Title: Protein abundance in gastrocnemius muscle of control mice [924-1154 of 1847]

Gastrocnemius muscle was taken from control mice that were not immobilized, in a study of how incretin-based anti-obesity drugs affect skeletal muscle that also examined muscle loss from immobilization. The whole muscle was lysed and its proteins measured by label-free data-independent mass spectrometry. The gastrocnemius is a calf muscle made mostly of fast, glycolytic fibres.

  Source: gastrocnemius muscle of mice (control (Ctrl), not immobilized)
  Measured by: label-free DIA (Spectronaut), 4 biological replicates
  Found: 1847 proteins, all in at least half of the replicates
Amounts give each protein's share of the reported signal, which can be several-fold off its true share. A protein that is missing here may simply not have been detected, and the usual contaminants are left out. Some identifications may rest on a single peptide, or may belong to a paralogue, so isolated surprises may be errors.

924. Hnrnpu (Heterogeneous nuclear ribonucleoprotein U)  26 ppm
925. Mapre1 (Microtubule-associated protein RP/EB family member 1)  26 ppm
926. Sun2 (SUN domain-containing protein 2)  26 ppm
927. Gnas (Guanine nucleotide-binding protein G(s) subunit alpha isoforms short)  26 ppm
928. Lman2 (Vesicular integral-membrane protein VIP36)  26 ppm
929. Pgd (6-phosphogluconate dehydrogenase, decarboxylating)  26 ppm
930. Ddx39b (Spliceosome RNA helicase Ddx39b)  26 ppm
931. Mcu (Calcium uniporter protein, mitochondrial)  26 ppm
932. Rtcb (RNA-splicing ligase RtcB homolog)  26 ppm
933. Rpl35 (Large ribosomal subunit protein uL29)  26 ppm
934. Ggct (Gamma-glutamylcyclotransferase)  26 ppm
935. Pdlim1 (PDZ and LIM domain protein 1)  26 ppm
936. Srsf1 (Serine/arginine-rich splicing factor 1)  26 ppm
937. Septin7 (Septin-7)  26 ppm
938. Sdhd (Succinate dehydrogenase [ubiquinone] cytochrome b small subunit, mitochondrial)  26 ppm
939. Apoe (Apolipoprotein E)  26 ppm
940. Cma1 (Chymase)  26 ppm
941. Cct7 (T-complex protein 1 subunit eta)  25 ppm
942. Rps20 (Small ribosomal subunit protein uS10)  25 ppm
943. Sec23a (Protein transport protein Sec23A)  25 ppm
944. Sec31a (Protein transport protein Sec31A)  25 ppm
945. Dusp29 (Dual specificity phosphatase 29)  25 ppm
946. Tatdn3 (Putative deoxyribonuclease TATDN3)  25 ppm
947. Pc (Pyruvate carboxylase, mitochondrial)  25 ppm
948. Cat (Catalase)  25 ppm
949. Slc3a2 (Amino acid transporter heavy chain SLC3A2)  25 ppm
950. Smg6 (Telomerase-binding protein EST1A)  25 ppm
951. Atad1 (Outer mitochondrial transmembrane helix translocase)  25 ppm
952. Prune1 (Exopolyphosphatase PRUNE1)  25 ppm
953. Rpl7 (Large ribosomal subunit protein uL30)  25 ppm
954. Oplah (5-oxoprolinase)  25 ppm
955. Syncrip (Heterogeneous nuclear ribonucleoprotein Q)  25 ppm
956. Gps1 (COP9 signalosome complex subunit 1)  25 ppm
957. Rhoa (Transforming protein RhoA)  25 ppm
958. Slirp (SRA stem-loop-interacting RNA-binding protein, mitochondrial)  24 ppm
959. Ighm (Immunoglobulin heavy constant mu)  24 ppm
960. Atox1 (Copper transport protein ATOX1)  24 ppm
961. Gstm5 (Glutathione S-transferase Mu 5)  24 ppm
962. Rabggta (Geranylgeranyl transferase type-2 subunit alpha)  24 ppm
963. Dstn (Destrin)  24 ppm
964. Adrm1 (Proteasomal ubiquitin receptor ADRM1)  24 ppm
965. Gsr (Glutathione reductase, mitochondrial)  24 ppm
966. Lta4h (Leukotriene A-4 hydrolase)  24 ppm
967. Akr1b8 (Aldose reductase-related protein 2)  24 ppm
968. Myl6b (Myosin light chain 6B)  24 ppm
969. Nqo1 (NAD(P)H dehydrogenase [quinone] 1)  24 ppm
970. Opa1 (Dynamin-like GTPase OPA1, mitochondrial)  24 ppm
971. Capza1 (F-actin-capping protein subunit alpha-1)  24 ppm
972. Epm2a (Laforin)  24 ppm
973. Rab18 (Ras-related protein Rab-18)  24 ppm
974. Dynll2 (Dynein light chain 2, cytoplasmic)  24 ppm
975. Sord (Sorbitol dehydrogenase)  24 ppm
976. Gc (Vitamin D-binding protein)  24 ppm
977. Qars1 (Glutamine--tRNA ligase)  24 ppm
978. Capns1 (Calpain small subunit 1)  24 ppm
979. Bola1 (BolA-like protein 1)  24 ppm
980. Psme1 (Proteasome activator complex subunit 1)  24 ppm
981. Ctss (Cathepsin S)  24 ppm
982. Pdpr (Pyruvate dehydrogenase phosphatase regulatory subunit, mitochondrial)  24 ppm
983. Atp5mc2/Atp5mc3/Atp5mc1 (ATP synthase F(0) complex subunit C2, mitochondrial)  24 ppm
984. Stxbp3 (Syntaxin-binding protein 3)  24 ppm
985. Myo1c (Unconventional myosin-Ic)  24 ppm
986. Rpl35a (Large ribosomal subunit protein eL33)  23 ppm
987. Psmd8 (26S proteasome non-ATPase regulatory subunit 8)  23 ppm
988. Psmb1 (Proteasome subunit beta type-1)  23 ppm
989. Fahd1 (Oxaloacetate tautomerase FAHD1, mitochondrial)  23 ppm
990. Cox7b (Cytochrome c oxidase subunit 7B, mitochondrial)  23 ppm
991. Ddah1 (N(G),N(G)-dimethylarginine dimethylaminohydrolase 1)  23 ppm
992. Ssr4 (Translocon-associated protein subunit delta)  23 ppm
993. Mpc2 (Mitochondrial pyruvate carrier 2)  23 ppm
994. Ptms (Parathymosin)  23 ppm
995. Plg (Plasminogen)  23 ppm
996. Hint2 (Adenosine 5'-monophosphoramidase HINT2)  23 ppm
997. Ehbp1l1 (EH domain-binding protein 1-like protein 1)  23 ppm
998. Blmh (Bleomycin hydrolase)  23 ppm
999. Rpl3l (Large ribosomal subunit protein uL3-like)  23 ppm
1000. Gsta4 (Glutathione S-transferase A4)  22 ppm
1001. Rpl28 (Large ribosomal subunit protein eL28)  22 ppm
1002. Cul5 (Cullin-5)  22 ppm
1003. Aldh1l1 (Cytosolic 10-formyltetrahydrofolate dehydrogenase)  22 ppm
1004. Pdk4 ([Pyruvate dehydrogenase (acetyl-transferring)] kinase isozyme 4, mitochondrial)  22 ppm
1005. Sorbs1 (Sorbin and SH3 domain-containing protein 1)  22 ppm
1006. Aimp1 (Aminoacyl tRNA synthase complex-interacting multifunctional protein 1)  22 ppm
1007. Aars1 (Alanine--tRNA ligase, cytoplasmic)  22 ppm
1008. Pdia6 (Protein disulfide-isomerase A6)  22 ppm
1009. Aprt (Adenine phosphoribosyltransferase)  22 ppm
1010. Comt (Catechol O-methyltransferase)  22 ppm
1011. Rps23 (Small ribosomal subunit protein uS12)  22 ppm
1012. Sh3glb1 (Endophilin-B1)  22 ppm
1013. Capn3 (Calpain-3)  22 ppm
1014. Sdhc (Succinate dehydrogenase cytochrome b560 subunit, mitochondrial)  22 ppm
1015. Acyp1 (Acylphosphatase-1)  22 ppm
1016. Ak3 (GTP:AMP phosphotransferase AK3, mitochondrial)  22 ppm
1017. P03987 (Ig gamma-3 chain C region)  22 ppm
1018. Mpst (3-mercaptopyruvate sulfurtransferase)  22 ppm
1019. Coro6 (Coronin-6)  22 ppm
1020. Nptn (Neuroplastin)  21 ppm
1021. Eif2s2 (Eukaryotic translation initiation factor 2 subunit 2)  21 ppm
1022. Ppm1b (Protein phosphatase 1B)  21 ppm
1023. Pabpc1 (Polyadenylate-binding protein 1)  21 ppm
1024. Cdc37 (Hsp90 co-chaperone Cdc37)  21 ppm
1025. Prkar2b (cAMP-dependent protein kinase type II-beta regulatory subunit)  21 ppm
1026. Hsp90aa1 (Heat shock protein HSP 90-alpha)  21 ppm
1027. Rnpep (Aminopeptidase B)  21 ppm
1028. Fkbp4 (Peptidyl-prolyl cis-trans isomerase FKBP4)  21 ppm
1029. Cisd2 (CDGSH iron-sulfur domain-containing protein 2)  21 ppm
1030. Preb (Guanine nucleotide-exchange factor SEC12)  21 ppm
1031. Gstm2 (Glutathione S-transferase Mu 2)  21 ppm
1032. Psmb4 (Proteasome subunit beta type-4)  21 ppm
1033. Nt5c3a (Cytosolic 5'-nucleotidase 3A)  21 ppm
1034. Eif4g1 (Eukaryotic translation initiation factor 4 gamma 1)  21 ppm
1035. Rpn2 (Dolichyl-diphosphooligosaccharide--protein glycosyltransferase subunit 2)  21 ppm
1036. Timm50 (Mitochondrial import inner membrane translocase subunit TIM50)  21 ppm
1037. Fermt2 (Fermitin family homolog 2)  21 ppm
1038. Eif2s3x/Eif2s3y (Eukaryotic translation initiation factor 2 subunit 3, X-linked)  21 ppm
1039. Lancl1 (Glutathione S-transferase LANCL1)  21 ppm
1040. Dbt (Lipoamide acyltransferase component of branched-chain alpha-keto acid dehydrogenase complex, mitochondrial)  21 ppm
1041. Mfap4 (Microfibril-associated glycoprotein 4)  21 ppm
1042. Rplp1 (Large ribosomal subunit protein P1)  21 ppm
1043. Bcam (Basal cell adhesion molecule)  21 ppm
1044. Wars1 (Tryptophan--tRNA ligase, cytoplasmic)  20 ppm
1045. Abhd16a (Phosphatidylserine lipase ABHD16A)  20 ppm
1046. Ykt6 (Synaptobrevin homolog YKT6)  20 ppm
1047. Rsu1 (Ras suppressor protein 1)  20 ppm
1048. H3c2 (Histone H3.2)  20 ppm
1049. Fbln5 (Fibulin-5)  20 ppm
1050. Rpl10a (Large ribosomal subunit protein uL1)  20 ppm
1051. Myoz2 (Myozenin-2)  20 ppm
1052. Gda (Guanine deaminase)  20 ppm
1053. Selenow (Selenoprotein W)  20 ppm
1054. Srprb (Signal recognition particle receptor subunit beta)  20 ppm
1055. Lrpap1 (Alpha-2-macroglobulin receptor-associated protein)  20 ppm
1056. Trmt2a (tRNA (uracil-5-)-methyltransferase homolog A)  20 ppm
1057. Ap2a2 (AP-2 complex subunit alpha-2)  20 ppm
1058. Mcam (Cell surface glycoprotein MUC18)  20 ppm
1059. Amd2/Amd1 (S-adenosylmethionine decarboxylase proenzyme 2)  20 ppm
1060. Mlip (Muscular LMNA-interacting protein)  20 ppm
1061. Fbxo40 (F-box only protein 40)  20 ppm
1062. Apoh (Beta-2-glycoprotein 1)  20 ppm
1063. Pmpca (Mitochondrial-processing peptidase subunit alpha)  20 ppm
1064. Aldh1a1 (Aldehyde dehydrogenase 1A1)  20 ppm
1065. Tmem143 (Transmembrane protein 143)  20 ppm
1066. Napa (Alpha-soluble NSF attachment protein)  20 ppm
1067. Psmd4 (26S proteasome non-ATPase regulatory subunit 4)  20 ppm
1068. Kpnb1 (Importin subunit beta-1)  20 ppm
1069. Pdk1 ([Pyruvate dehydrogenase (acetyl-transferring)] kinase isozyme 1, mitochondrial)  20 ppm
1070. Capg (Macrophage-capping protein)  20 ppm
1071. Bckdhb (2-oxoisovalerate dehydrogenase subunit beta, mitochondrial)  19 ppm
1072. Mapk1 (Mitogen-activated protein kinase 1)  19 ppm
1073. Mavs (Mitochondrial antiviral-signaling protein)  19 ppm
1074. Txndc17 (Thioredoxin domain-containing protein 17)  19 ppm
1075. Micos10 (MICOS complex subunit Mic10)  19 ppm
1076. Endog (Endonuclease G, mitochondrial)  19 ppm
1077. Kgd4 (Alpha-ketoglutarate dehydrogenase component 4)  19 ppm
1078. Glod4 (Glyoxalase domain-containing protein 4)  19 ppm
1079. Sptbn1 (Spectrin beta chain, non-erythrocytic 1)  19 ppm
1080. Ipo7 (Importin-7)  19 ppm
1081. Cnbp (CCHC-type zinc finger nucleic acid binding protein)  19 ppm
1082. Tns1 (Tensin-1)  19 ppm
1083. Rps15a (Small ribosomal subunit protein uS8)  19 ppm
1084. Emc6 (ER membrane protein complex subunit 6)  19 ppm
1085. Rab6a (Ras-related protein Rab-6A)  19 ppm
1086. Mdp1 (Magnesium-dependent phosphatase 1)  19 ppm
1087. Prxl2a (Peroxiredoxin-like 2A)  19 ppm
1088. Tmco1 (Calcium load-activated calcium channel)  19 ppm
1089. L2hgdh (L-2-hydroxyglutarate dehydrogenase, mitochondrial)  19 ppm
1090. Cmpk1 (UMP-CMP kinase)  19 ppm
1091. Naa15 (N-alpha-acetyltransferase 15, NatA auxiliary subunit)  19 ppm
1092. Letm1 (Mitochondrial proton/calcium exchanger protein)  19 ppm
1093. Gpt (Alanine aminotransferase 1)  19 ppm
1094. Gfm1 (Elongation factor G, mitochondrial)  19 ppm
1095. Tagln2 (Transgelin-2)  19 ppm
1096. Sars1 (Serine--tRNA ligase, cytoplasmic)  19 ppm
1097. Tfam (Transcription factor A, mitochondrial)  19 ppm
1098. Suclg2 (Succinate--CoA ligase [GDP-forming] subunit beta, mitochondrial)  18 ppm
1099. Sec61b (Protein transport protein Sec61 subunit beta)  18 ppm
1100. Ecpas (Proteasome adapter and scaffold protein ECM29)  18 ppm
1101. Hars1 (Histidine--tRNA ligase, cytoplasmic)  18 ppm
1102. Ndufa3 (NADH dehydrogenase [ubiquinone] 1 alpha subcomplex subunit 3)  18 ppm
1103. Epb42 (Protein 4.2)  18 ppm
1104. Mpc1 (Mitochondrial pyruvate carrier 1)  18 ppm
1105. Pacsin2 (Protein kinase C and casein kinase substrate in neurons protein 2)  18 ppm
1106. Nono (Non-POU domain-containing octamer-binding protein)  18 ppm
1107. Ppp1r14c (Protein phosphatase 1 regulatory subunit 14C)  18 ppm
1108. Lmnb2 (Lamin-B2)  18 ppm
1109. Copa (Coatomer subunit alpha)  18 ppm
1110. Tmem126a (Transmembrane protein 126A)  18 ppm
1111. Msra (Mitochondrial peptide methionine sulfoxide reductase)  18 ppm
1112. Fabp5 (Fatty acid-binding protein 5)  18 ppm
1113. Aimp2 (Aminoacyl tRNA synthase complex-interacting multifunctional protein 2)  18 ppm
1114. Magt1 (Dolichyl-diphosphooligosaccharide--protein glycosyltransferase subunit MAGT1)  18 ppm
1115. Pcyox1 (Prenylcysteine oxidase 1)  18 ppm
1116. Coq7 (NADPH-dependent 3-demethoxyubiquinone 3-hydroxylase, mitochondrial)  18 ppm
1117. Vps35 (Vacuolar protein sorting-associated protein 35)  18 ppm
1118. Tor1aip1 (Torsin-1A-interacting protein 1)  18 ppm
1119. Bdh1 (D-beta-hydroxybutyrate dehydrogenase, mitochondrial)  18 ppm
1120. Tsfm (Elongation factor Ts, mitochondrial)  18 ppm
1121. Blvrb (Flavin reductase (NADPH))  18 ppm
1122. Rhob (Rho-related GTP-binding protein RhoB)  18 ppm
1123. Mri1 (Methylthioribose-1-phosphate isomerase)  18 ppm
1124. Chmp4b (Charged multivesicular body protein 4b)  18 ppm
1125. Kcnma1 (Calcium-activated potassium channel subunit alpha-1)  18 ppm
1126. Psma5 (Proteasome subunit alpha type-5)  18 ppm
1127. Cct6a (T-complex protein 1 subunit zeta)  18 ppm
1128. Sirt5 (NAD-dependent protein deacylase sirtuin-5, mitochondrial)  18 ppm
1129. Dcun1d2 (DCN1-like protein 2)  18 ppm
1130. Arpc4 (Actin-related protein 2/3 complex subunit 4)  17 ppm
1131. Vps4b/Fignl1/Vps4a (Vacuolar protein sorting-associated protein 4B)  17 ppm
1132. Rab14 (Ras-related protein Rab-14)  17 ppm
1133. S100a4 (Protein S100-A4)  17 ppm
1134. Strap (Serine-threonine kinase receptor-associated protein)  17 ppm
1135. Pnp (Purine nucleoside phosphorylase)  17 ppm
1136. Tmed10 (Transmembrane emp24 domain-containing protein 10)  17 ppm
1137. Psmd12 (26S proteasome non-ATPase regulatory subunit 12)  17 ppm
1138. Camk2g (Calcium/calmodulin-dependent protein kinase type II subunit gamma)  17 ppm
1139. Adh1 (Alcohol dehydrogenase 1)  17 ppm
1140. Dusp23 (Dual specificity protein phosphatase 23)  17 ppm
1141. Apmap (Adipocyte plasma membrane-associated protein)  17 ppm
1142. Psmc5 (26S proteasome regulatory subunit 8)  17 ppm
1143. Ndufa11 (NADH dehydrogenase [ubiquinone] 1 alpha subcomplex subunit 11)  17 ppm
1144. Tmem43 (Transmembrane protein 43)  17 ppm
1145. Acacb (Acetyl-CoA carboxylase 2)  17 ppm
1146. Ybx1 (Y-box-binding protein 1)  17 ppm
1147. Eif3a (Eukaryotic translation initiation factor 3 subunit A)  17 ppm
1148. Txn2 (Thioredoxin, mitochondrial)  17 ppm
1149. Arpc3 (Actin-related protein 2/3 complex subunit 3)  17 ppm
1150. Oxsm (3-oxoacyl-[acyl-carrier-protein] synthase, mitochondrial)  17 ppm
1151. Gpt2 (Alanine aminotransferase 2)  17 ppm
1152. Adprh (ADP-ribosylhydrolase ARH1)  17 ppm
1153. Mccc2 (Methylcrotonoyl-CoA carboxylase beta chain, mitochondrial)  17 ppm
1154. Ddah2 (Putative hydrolase DDAH2)  17 ppm